Thioredoxin domain-containing protein (MGAL_10B068796) in Mytilus galloprovincialis

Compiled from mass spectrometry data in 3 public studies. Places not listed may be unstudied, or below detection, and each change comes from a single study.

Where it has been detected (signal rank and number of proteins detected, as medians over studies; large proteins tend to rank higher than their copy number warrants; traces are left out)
* gill; no. 440 of 3600 (1 study)
* hemocytes; no. 540 of 1100 (1 study)
* oocytes; no. 940 of 2700 (1 study)